== LPA1, Protein LOW PSII ACCUMULATION 1, chloroplastic, Arabidopsis thaliana [Q9SRY4] ==

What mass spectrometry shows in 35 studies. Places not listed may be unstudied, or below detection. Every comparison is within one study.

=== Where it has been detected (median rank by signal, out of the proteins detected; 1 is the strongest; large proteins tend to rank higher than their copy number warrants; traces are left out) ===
- rosette; no. 1100 of 3800 (3 studies, 790 to 1300)
- leaf; no. 1400 of 2900 (6 studies, 580 to 1700)
- whole plant; no. 1900 of 4500 (4 studies, 1800 to 2100)
- seedling; no. 1900 of 4700 (9 studies, middle half 1600 to 3100)
- shoot; no. 2100 of 4400 (5 studies, 810 to 4000)
- leaf epidermis (Arabidopsis thaliana with Fusarium graminearum); no. 2000 of 3600 (1 study)
- leaf epidermis; no. 2400 of 3700 (1 study)

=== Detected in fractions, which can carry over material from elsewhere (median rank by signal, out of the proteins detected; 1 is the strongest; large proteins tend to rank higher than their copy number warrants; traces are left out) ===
- shoot, thylakoids; no. 240 of 2600 (1 study)
- leaf, thylakoid BN-PAGE band 1; no. 110 of 460 (1 study)
- chloroplasts; no. 350 of 3700 (1 study)
- thylakoid, stroma lamellae; no. 120 of 410 (1 study)
- leaf, chloroplasts; no. 300 of 1400 (1 study)
- leaf, thylakoid membranes; no. 370 of 1600 (2 studies, 280 to 470)

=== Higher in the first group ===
- 24 h white light vs 0 h (etiolated) [whole seedlings of Arabidopsis thaliana Col-0 grown 3 days in the dark]: 1.9x (n=3)
- 48 h white light vs 0 h (etiolated) [whole seedlings of Arabidopsis thaliana Col-0 grown 3 days in the dark]: 2.5x (n=3)
- 72 h white light vs 0 h (etiolated) [whole seedlings of Arabidopsis thaliana Col-0 grown 3 days in the dark]: 2.2x (n=3)
- 96 h white light vs 0 h (etiolated) [whole seedlings of Arabidopsis thaliana Col-0 grown 3 days in the dark]: 2.1x (n=3)

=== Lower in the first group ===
- Cvi-0 vs Col-0, imbibed seeds, polysomal fraction [seeds of Arabidopsis thaliana accession Cvi-0 vs seeds of Arabidopsis thaliana accession Col-0]: 2.7x (n=3)
- 150 mM NaCl for 2 days vs untreated, in Col-0 [seedlings of Arabidopsis thaliana Col-0]: 2.5x (n=3)